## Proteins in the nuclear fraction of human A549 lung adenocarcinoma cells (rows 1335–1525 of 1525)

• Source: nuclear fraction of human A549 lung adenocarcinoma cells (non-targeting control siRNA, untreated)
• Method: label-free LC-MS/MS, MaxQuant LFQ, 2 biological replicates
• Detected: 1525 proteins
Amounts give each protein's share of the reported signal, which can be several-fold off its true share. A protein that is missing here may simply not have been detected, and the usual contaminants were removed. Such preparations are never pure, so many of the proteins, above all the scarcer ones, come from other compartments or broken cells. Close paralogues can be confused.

DDX52 (Probable ATP-dependent RNA helicase DDX52) [Q9Y2R4]: 22 ppm, usual location: nucleus and nucleolus; RAB11A/RAB11B (Ras-related protein Rab-11A) [P62491]: 22 ppm, usual location: cell membrane and endosome membrane; TRIM24 (Transcription intermediary factor 1-alpha) [O15164]: 22 ppm, usual location: nucleus and cytoplasm; RBM4B (RNA-binding protein 4B) [Q9BQ04]: 22 ppm, usual location: nucleus and nucleolus; RPL22L1 (Ribosomal protein eL22-like) [Q6P5R6]: 22 ppm; NDC1 (Nucleoporin NDC1) [Q9BTX1]: 22 ppm, usual location: nucleus and nuclear pore complex; HIGD2A (HIG1 domain family member 2A, mitochondrial) [Q9BW72]: 22 ppm, usual location: mitochondrion; CAV2 (Caveolin-2) [P51636]: 22 ppm, usual location: nucleus and cytoplasm; SEC61G (Protein transport protein Sec61 subunit gamma) [P60059]: 22 ppm, usual location: endoplasmic reticulum; PALM2AKAP2 (PALM2-AKAP2 fusion protein) [Q9Y2D5]: 22 ppm, usual location: apical cell membrane; NOP53 (Ribosome biogenesis protein NOP53) [Q9NZM5]: 22 ppm, usual location: nucleus and nucleolus; POGZ (Pogo transposable element with ZNF domain) [Q7Z3K3]: 22 ppm, usual location: nucleus and chromosome; ESF1 (ESF1 homolog) [Q9H501]: 22 ppm, usual location: nucleus and nucleolus; NDUFAF4 (NADH dehydrogenase [ubiquinone] 1 alpha subcomplex assembly factor 4) [Q9P032]: 21 ppm, usual location: mitochondrion and membrane; DCTN2 (Dynactin subunit 2) [Q13561]: 21 ppm, usual location: cytoplasm and cytoskeleton; SYNJ2BP (Synaptojanin-2-binding protein) [P57105]: 21 ppm, usual location: mitochondrion.
PPP1R8 (Nuclear inhibitor of protein phosphatase 1) [Q12972]: 21 ppm, usual location: nucleus and cytoplasm; SRPRA (Signal recognition particle receptor subunit alpha) [P08240]: 21 ppm, usual location: endoplasmic reticulum; NCBP3 (Nuclear cap-binding protein subunit 3) [Q53F19]: 21 ppm, usual location: nucleus and cytoplasm; ARID4B (AT-rich interactive domain-containing protein 4B) [Q4LE39]: 21 ppm, usual location: nucleus and cytoplasm; ANAPC10 (Anaphase-promoting complex subunit 10) [Q9UM13]: 20 ppm; DDX3Y (ATP-dependent RNA helicase DDX3Y) [O15523]: 20 ppm, usual location: cytoplasm and nucleus; SMPD4 (Sphingomyelin phosphodiesterase 4) [Q9NXE4]: 20 ppm, usual location: endoplasmic reticulum and Golgi; MELTF (Melanotransferrin) [P08582]: 20 ppm, usual location: cell membrane; NOP9 (Nucleolar protein 9) [Q86U38]: 20 ppm; LENG8 (Leukocyte receptor cluster member 8) [Q96PV6]: 20 ppm; PSMA3 (Proteasome subunit alpha type-3) [P25788]: 20 ppm, usual location: cytoplasm and nucleus; ZDHHC5 (Palmitoyltransferase ZDHHC5) [Q9C0B5]: 20 ppm, usual location: cell membrane and synapse; GAPDH/GAPDHS (Glyceraldehyde-3-phosphate dehydrogenase) [P04406]: 20 ppm, usual location: cytoplasm and cytosol; ANAPC7 (Anaphase-promoting complex subunit 7) [Q9UJX3]: 20 ppm, usual location: cytoplasm and cytoskeleton; XPC (DNA repair protein complementing XP-C cells) [Q01831]: 20 ppm, usual location: nucleus and chromosome; POLE3 (DNA polymerase epsilon subunit 3) [Q9NRF9]: 19 ppm, usual location: nucleus.
MED22 (Mediator of RNA polymerase II transcription subunit 22) [Q15528]: 19 ppm, usual location: nucleus; FKBP15 (FK506-binding protein 15) [Q5T1M5]: 19 ppm, usual location: cytoplasm and cell projection; KIF2A/KIF2B (Kinesin-like protein KIF2A) [O00139]: 19 ppm, usual location: cytoplasm and cytoskeleton; INTS9 (Integrator complex subunit 9) [Q9NV88]: 19 ppm, usual location: nucleus and cytoplasm; PSMC6 (26S proteasome regulatory subunit 10B) [P62333]: 19 ppm, usual location: cytoplasm and nucleus; ROMO1 (Reactive oxygen species modulator 1) [P60602]: 19 ppm, usual location: mitochondrion; SUMO3 (Small ubiquitin-related modifier 3) [P55854]: 19 ppm, usual location: cytoplasm and nucleus; MORF4L1 (Mortality factor 4-like protein 1) [Q9UBU8]: 19 ppm, usual location: nucleus; ZFPL1 (Zinc finger protein-like 1) [O95159]: 18 ppm, usual location: Golgi; BRD3 (Bromodomain-containing protein 3) [Q15059]: 18 ppm, usual location: nucleus and chromosome; MRPL11 (Large ribosomal subunit protein uL11m) [Q9Y3B7]: 18 ppm, usual location: mitochondrion; MECP2 (Methyl-CpG-binding protein 2) [P51608]: 18 ppm, usual location: nucleus; GLIPR2 (Golgi-associated plant pathogenesis-related protein 1) [Q9H4G4]: 18 ppm, usual location: Golgi; DHX8 (ATP-dependent RNA helicase DHX8) [Q14562]: 18 ppm, usual location: nucleus; DNAJA2 (DnaJ homolog subfamily A member 2) [O60884]: 18 ppm, usual location: membrane; DMTN (Dematin) [Q08495]: 18 ppm, usual location: cytoplasm and cytosol.
CKAP5 (Cytoskeleton-associated protein 5) [Q14008]: 18 ppm, usual location: cytoplasm and cytoskeleton; DECR2 (Peroxisomal 2,4-dienoyl-CoA reductase [(3E)-enoyl-CoA-producing]) [Q9NUI1]: 17 ppm, usual location: peroxisome; PSMD14 (26S proteasome non-ATPase regulatory subunit 14) [O00487]: 17 ppm; TXLNA (Alpha-taxilin) [P40222]: 17 ppm; AP1G1 (AP-1 complex subunit gamma-1) [O43747]: 17 ppm, usual location: Golgi and cytoplasmic vesicle; DPY19L1 (Protein C-mannosyl-transferase DPY19L1) [Q2PZI1]: 17 ppm, usual location: endoplasmic reticulum; NUDT16L1/NUDT16 (Tudor-interacting repair regulator protein) [Q9BRJ7]: 17 ppm, usual location: nucleus; USP3 (Ubiquitin carboxyl-terminal hydrolase 3) [Q9Y6I4]: 17 ppm, usual location: nucleus and cytoplasm; LAMC1 (Laminin subunit gamma-1) [P11047]: 16 ppm, usual location: secreted and extracellular space; WDR83 (WD repeat domain-containing protein 83) [Q9BRX9]: 16 ppm, usual location: cytoplasm and lysosome; KNOP1 (Lysine-rich nucleolar protein 1) [Q1ED39]: 16 ppm, usual location: nucleus and nucleolus; PLOD3 (Multifunctional procollagen lysine hydroxylase and glycosyltransferase LH3) [O60568]: 16 ppm, usual location: rough endoplasmic reticulum and endoplasmic reticulum; CSDE1 (Cold shock domain-containing protein E1) [O75534]: 16 ppm, usual location: cytoplasm and stress granule; MED23 (Mediator of RNA polymerase II transcription subunit 23) [Q9ULK4]: 16 ppm, usual location: nucleus; TRMT61A (tRNA (adenine(58)-N(1))-methyltransferase catalytic subunit TRMT61A) [Q96FX7]: 16 ppm, usual location: nucleus; PSMD12 (26S proteasome non-ATPase regulatory subunit 12) [O00232]: 16 ppm.
YWHAH (14-3-3 protein eta) [Q04917]: 16 ppm; LAMA5 (Laminin subunit alpha-5) [O15230]: 16 ppm, usual location: secreted and extracellular space; RBM34 (RNA-binding protein 34) [P42696]: 16 ppm, usual location: nucleus and nucleolus; MTPAP (Poly(A) RNA polymerase, mitochondrial) [Q9NVV4]: 16 ppm, usual location: cytoplasm and mitochondrion; ZNF384/ZNF362 (Zinc finger protein 384) [Q8TF68]: 16 ppm, usual location: nucleus; RBM7 (RNA-binding protein 7) [Q9Y580]: 16 ppm, usual location: nucleus and nucleoplasm; JUNB (Transcription factor JunB) [P17275]: 16 ppm, usual location: nucleus; KDM2A (Lysine-specific demethylase 2A) [Q9Y2K7]: 16 ppm, usual location: nucleus and nucleoplasm; DTX3L (E3 ubiquitin-protein ligase DTX3L) [Q8TDB6]: 16 ppm, usual location: cytoplasm and nucleus; UFD1 (Ubiquitin recognition factor in ER-associated degradation protein 1) [Q92890]: 15 ppm, usual location: nucleus and cytoplasm; ALDH3A2 (Aldehyde dehydrogenase family 3 member A2) [P51648]: 15 ppm, usual location: microsome membrane and endoplasmic reticulum; SLC25A20 (Mitochondrial carnitine/acylcarnitine carrier protein) [O43772]: 15 ppm, usual location: mitochondrion; NRF1 (Nuclear respiratory factor 1) [Q16656]: 15 ppm, usual location: nucleus; ELOC (Elongin-C) [Q15369]: 15 ppm, usual location: nucleus; SMC6 (Structural maintenance of chromosomes protein 6) [Q96SB8]: 15 ppm, usual location: nucleus and chromosome; ADD1/ADD2 (Alpha-adducin) [P35611]: 15 ppm, usual location: cytoplasm and cytoskeleton.
RHOT2 (Mitochondrial Rho GTPase 2) [Q8IXI1]: 15 ppm, usual location: mitochondrion; CRIP2 (Cysteine-rich protein 2) [P52943]: 15 ppm; AKR1D1 (Aldo-keto reductase family 1 member D1) [P51857]: 15 ppm, usual location: cytoplasm; PDHB (Pyruvate dehydrogenase E1 component subunit beta, mitochondrial) [P11177]: 15 ppm, usual location: mitochondrion; OGDH/OGDHL (2-oxoglutarate dehydrogenase complex component E1) [Q02218]: 15 ppm, usual location: mitochondrion and nucleus; SLC4A1AP (Kanadaptin) [Q9BWU0]: 15 ppm, usual location: nucleus and cytoplasm; MED14 (Mediator of RNA polymerase II transcription subunit 14) [O60244]: 15 ppm, usual location: nucleus; MED29 (Mediator of RNA polymerase II transcription subunit 29) [Q9NX70]: 15 ppm, usual location: nucleus; EPB41L2 (Band 4.1-like protein 2) [O43491]: 15 ppm, usual location: cytoplasm and cytoskeleton; MDN1 (Midasin) [Q9NU22]: 15 ppm, usual location: nucleus and nucleolus; ALKBH5 (RNA demethylase ALKBH5) [Q6P6C2]: 15 ppm, usual location: nucleus; SUN2 (SUN domain-containing protein 2) [Q9UH99]: 15 ppm, usual location: nucleus and endosome membrane; PHC3 (Polyhomeotic-like protein 3) [Q8NDX5]: 14 ppm, usual location: nucleus; DDX10 (Probable ATP-dependent RNA helicase DDX10) [Q13206]: 14 ppm, usual location: cytoplasm and nucleus; PBRM1 (Protein polybromo-1) [Q86U86]: 14 ppm, usual location: nucleus; TFIP11 (Tuftelin-interacting protein 11) [Q9UBB9]: 14 ppm, usual location: cytoplasm and nucleus.
PSMA7/PSMA8 (Proteasome subunit alpha type-7) [O14818]: 14 ppm, usual location: cytoplasm and nucleus; NLE1 (Notchless protein homolog 1) [Q9NVX2]: 14 ppm, usual location: nucleus and nucleolus; GPI (Glucose-6-phosphate isomerase) [P06744]: 14 ppm, usual location: cytoplasm and secreted; SIN3A (Paired amphipathic helix protein Sin3a) [Q96ST3]: 14 ppm, usual location: nucleus and nucleolus; AGO2/AGO1/AGO3/… (Protein argonaute-2) [Q9UKV8]: 14 ppm, usual location: cytoplasm and p-body; FHL2 (Four and a half LIM domains protein 2) [Q14192]: 14 ppm, usual location: cytoplasm and nucleus; PAK4 (Serine/threonine-protein kinase PAK 4) [O96013]: 14 ppm, usual location: cytoplasm; PALS1 (Protein PALS1) [Q8N3R9]: 14 ppm, usual location: Golgi and cell membrane; TOE1 (Target of EGR1 protein 1) [Q96GM8]: 14 ppm, usual location: nucleus and nucleolus; PSMB1 (Proteasome subunit beta type-1) [P20618]: 14 ppm, usual location: cytoplasm and nucleus; MLF2 (Myeloid leukemia factor 2) [Q15773]: 14 ppm, usual location: cytoplasm and nucleus; STIP1 (Stress-induced-phosphoprotein 1) [P31948]: 13 ppm, usual location: cytoplasm and nucleus; MRPS31 (Small ribosomal subunit protein mS31) [Q92665]: 13 ppm, usual location: mitochondrion; DNMT1 (DNA (cytosine-5)-methyltransferase 1) [P26358]: 13 ppm, usual location: nucleus; SPOUT1 (28S rRNA (uridine-N(3))-methyltransferase) [Q5T280]: 13 ppm, usual location: cytoplasm and cytoskeleton; LEMD3 (Inner nuclear membrane protein Man1) [Q9Y2U8]: 13 ppm, usual location: nucleus.
CHD3 (Chromodomain-helicase-DNA-binding protein 3) [Q12873]: 13 ppm, usual location: nucleus and pml body; CARD19 (Caspase recruitment domain-containing protein 19) [Q96LW7]: 13 ppm, usual location: nucleus and endoplasmic reticulum; MED20 (Mediator of RNA polymerase II transcription subunit 20) [Q9H944]: 13 ppm, usual location: nucleus; CGGBP1 (CGG triplet repeat-binding protein 1) [Q9UFW8]: 13 ppm, usual location: nucleus; EP300 (Histone acetyltransferase p300) [Q09472]: 13 ppm, usual location: cytoplasm and nucleus; PNO1 (RNA-binding protein PNO1) [Q9NRX1]: 13 ppm, usual location: nucleus and nucleolus; RAB7A (Ras-related protein Rab-7a) [P51149]: 13 ppm, usual location: cytoplasmic vesicle and phagosome membrane; RFC1 (Replication factor C subunit 1) [P35251]: 12 ppm, usual location: nucleus; ZNF346 (Zinc finger protein 346) [Q9UL40]: 12 ppm, usual location: nucleus and nucleolus; POR (NADPH--cytochrome P450 reductase) [P16435]: 12 ppm, usual location: endoplasmic reticulum; LDHA (L-lactate dehydrogenase A chain) [P00338]: 12 ppm, usual location: cytoplasm; BRD7 (Bromodomain-containing protein 7) [Q9NPI1]: 12 ppm, usual location: nucleus and chromosome; MYO1E (Unconventional myosin-Ie) [Q12965]: 12 ppm, usual location: cytoplasm and cytoskeleton; RBBP6 (E3 ubiquitin-protein ligase RBBP6) [Q7Z6E9]: 12 ppm, usual location: nucleus and nucleolus; RAB27B/RAB27A (Ras-related protein Rab-27B) [O00194]: 12 ppm, usual location: membrane and late endosome; BIRC5 (Baculoviral IAP repeat-containing protein 5) [O15392]: 12 ppm, usual location: cytoplasm and nucleus.
NELFB (Negative elongation factor B) [Q8WX92]: 12 ppm, usual location: nucleus; SRPRB (Signal recognition particle receptor subunit beta) [Q9Y5M8]: 12 ppm, usual location: endoplasmic reticulum; AP1B1 (AP-1 complex subunit beta-1) [Q10567]: 12 ppm, usual location: Golgi and cytoplasmic vesicle; CNP (2',3'-cyclic-nucleotide 3'-phosphodiesterase) [P09543]: 12 ppm, usual location: membrane and melanosome; NABP2/NABP1 (SOSS complex subunit B1) [Q9BQ15]: 12 ppm, usual location: nucleus; PSMB5 (Proteasome subunit beta type-5) [P28074]: 11 ppm, usual location: cytoplasm and nucleus; PARD3 (Partitioning defective 3 homolog) [Q8TEW0]: 11 ppm, usual location: cytoplasm and endomembrane system; CCDC124 (Coiled-coil domain-containing protein 124) [Q96CT7]: 11 ppm, usual location: cytoplasm and cytoskeleton; PRRC2B (Protein PRRC2B) [Q5JSZ5]: 11 ppm; ZMYM2 (Zinc finger MYM-type protein 2) [Q9UBW7]: 11 ppm, usual location: nucleus; DIS3 (Exosome complex exonuclease RRP44) [Q9Y2L1]: 11 ppm, usual location: cytoplasm and nucleus; GRSF1 (G-rich sequence factor 1) [Q12849]: 11 ppm, usual location: mitochondrion and cytoplasm; MED24 (Mediator of RNA polymerase II transcription subunit 24) [O75448]: 11 ppm, usual location: nucleus; ANKRD17/ANKHD1 (Ankyrin repeat domain-containing protein 17) [O75179]: 11 ppm, usual location: cytoplasm and nucleus; EHMT1 (Histone-lysine N-methyltransferase EHMT1) [Q9H9B1]: 11 ppm, usual location: nucleus and chromosome; PHF3 (PHD finger protein 3) [Q92576]: 11 ppm.
MAZ/PATZ1 (Myc-associated zinc finger protein) [P56270]: 11 ppm, usual location: nucleus; MICOS13 (MICOS complex subunit MIC13) [Q5XKP0]: 11 ppm, usual location: mitochondrion; TEAD1/TEAD4/TEAD3/… (Transcriptional enhancer factor TEF-1) [P28347]: 11 ppm, usual location: nucleus; CENPF (Centromere protein F) [P49454]: 11 ppm, usual location: cytoplasm and perinuclear region; UHRF1 (E3 ubiquitin-protein ligase UHRF1) [Q96T88]: 10 ppm, usual location: nucleus; RFC3 (Replication factor C subunit 3) [P40938]: 10 ppm, usual location: nucleus; MRPL49 (Large ribosomal subunit protein mL49) [Q13405]: 10 ppm, usual location: mitochondrion; NQO1 (NAD(P)H dehydrogenase [quinone] 1) [P15559]: 9.8 ppm, usual location: cytoplasm and cytosol; C5orf24 (UPF0461 protein C5orf24) [Q7Z6I8]: 9.8 ppm; DOCK5 (Dedicator of cytokinesis protein 5) [Q9H7D0]: 9.8 ppm, usual location: cytoplasm and cell membrane; DDRGK1 (DDRGK domain-containing protein 1) [Q96HY6]: 9.7 ppm, usual location: endoplasmic reticulum; ZYX (Zyxin) [Q15942]: 9.7 ppm, usual location: cytoplasm and cytoskeleton; ARID1B (AT-rich interactive domain-containing protein 1B) [Q8NFD5]: 9.7 ppm, usual location: nucleus; EP400 (E1A-binding protein p400) [Q96L91]: 9.6 ppm, usual location: nucleus; GDAP1 (Ganglioside-induced differentiation-associated protein 1) [Q8TB36]: 9.5 ppm, usual location: mitochondrion and cytoplasm; AFAP1 (Actin filament-associated protein 1) [Q8N556]: 9.5 ppm, usual location: cytoplasm and cytoskeleton.
ANXA1 (Annexin A1) [P04083]: 9.3 ppm, usual location: nucleus and cytoplasm; MED17 (Mediator of RNA polymerase II transcription subunit 17) [Q9NVC6]: 9.1 ppm, usual location: nucleus; APOOL (MICOS complex subunit MIC27) [Q6UXV4]: 9 ppm, usual location: mitochondrion; ZC3H13 (Zinc finger CCCH domain-containing protein 13) [Q5T200]: 8.9 ppm, usual location: nucleus and nucleoplasm; ATP5F1C (ATP synthase F(1) complex subunit gamma, mitochondrial) [P36542]: 8.8 ppm, usual location: mitochondrion; ACAD9 (Complex I assembly factor ACAD9, mitochondrial) [Q9H845]: 8.6 ppm, usual location: mitochondrion; PYCR2 (Pyrroline-5-carboxylate reductase 2) [Q96C36]: 8.6 ppm, usual location: cytoplasm and mitochondrion; SYNE2 (Nesprin-2) [Q8WXH0]: 8.6 ppm, usual location: nucleus and sarcoplasmic reticulum membrane; RAB13 (Ras-related protein Rab-13) [P51153]: 8.4 ppm, usual location: cell membrane and cytoplasmic vesicle membrane; RBM26 (RNA-binding protein 26) [Q5T8P6]: 8.3 ppm; ZC3H7A (Zinc finger CCCH domain-containing protein 7A) [Q8IWR0]: 8.3 ppm, usual location: nucleus; VRK2 (Serine/threonine-protein kinase VRK2) [Q86Y07]: 8.1 ppm, usual location: cytoplasm and endoplasmic reticulum; CCNL1 (Cyclin-L1) [Q9UK58]: 8 ppm, usual location: nucleus and nucleoplasm; ANAPC1 (Anaphase-promoting complex subunit 1) [Q9H1A4]: 7.8 ppm; CARS1 (Cysteine--tRNA ligase, cytoplasmic) [P49589]: 7.7 ppm, usual location: cytoplasm; ATP5PB (ATP synthase peripheral stalk subunit b, mitochondrial) [P24539]: 7.6 ppm, usual location: mitochondrion.
MRPS26 (Small ribosomal subunit protein mS26) [Q9BYN8]: 7.6 ppm, usual location: mitochondrion; CFAP20 (Cilia- and flagella-associated protein 20) [Q9Y6A4]: 7.5 ppm, usual location: nucleus and cytoplasm; GPATCH4 (G patch domain-containing protein 4) [Q5T3I0]: 7.4 ppm; FYTTD1 (UAP56-interacting factor) [Q96QD9]: 7.3 ppm, usual location: nucleus and nucleoplasm; KMT2D (Histone-lysine N-methyltransferase 2D) [O14686]: 7.3 ppm, usual location: nucleus; STAG1 (Cohesin subunit SA-1) [Q8WVM7]: 7.2 ppm, usual location: nucleus and chromosome; MT-ND4 (NADH-ubiquinone oxidoreductase chain 4) [P03905]: 7.1 ppm, usual location: mitochondrion; SRP19 (Signal recognition particle 19 kDa protein) [P09132]: 7 ppm, usual location: cytoplasm and nucleus; CWC22 (Pre-mRNA-splicing factor CWC22 homolog) [Q9HCG8]: 6.9 ppm, usual location: nucleus; FN1 (Fibronectin) [P02751]: 6.8 ppm, usual location: secreted and extracellular space; BAZ2A (Bromodomain adjacent to zinc finger domain protein 2A) [Q9UIF9]: 6.8 ppm, usual location: nucleus and nucleolus; PKP4/CTNND2 (Plakophilin-4) [Q99569]: 6.5 ppm, usual location: cell junction and desmosome; TRRAP (Transformation/transcription domain-associated protein) [Q9Y4A5]: 6.3 ppm, usual location: nucleus; MRPS18B (Small ribosomal subunit protein mS40) [Q9Y676]: 5.8 ppm, usual location: mitochondrion; SUN1 (SUN domain-containing protein 1) [O94901]: 5.3 ppm, usual location: nucleus.